## PLAA – Phospholipase A-2-activating protein, Macaca fascicularis

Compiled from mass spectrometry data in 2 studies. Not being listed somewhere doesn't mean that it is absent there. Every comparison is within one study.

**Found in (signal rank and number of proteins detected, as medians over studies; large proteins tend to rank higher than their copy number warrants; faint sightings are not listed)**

* spinal cord [#1100 of 5200 (1 study)]
* cerebral cortex [#1200 of 5300 (1 study)]

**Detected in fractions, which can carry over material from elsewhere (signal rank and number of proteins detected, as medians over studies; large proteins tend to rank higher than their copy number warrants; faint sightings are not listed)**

* cerebral cortex, synaptosomes [#2000 of 7900 (1 study)]